# SCG3 Secretogranin-3 in Macaca fascicularis

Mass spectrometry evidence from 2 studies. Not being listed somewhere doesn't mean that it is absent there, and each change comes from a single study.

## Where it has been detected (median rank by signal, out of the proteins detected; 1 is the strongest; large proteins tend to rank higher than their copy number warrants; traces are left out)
- cerebral cortex	no. 1500 of 5300 (1 study)
- spinal cord	no. 2200 of 5200 (1 study)

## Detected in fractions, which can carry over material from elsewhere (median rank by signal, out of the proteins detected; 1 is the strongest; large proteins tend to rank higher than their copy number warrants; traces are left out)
- cerebral cortex, synaptosomes	no. 1400 of 7900 (1 study)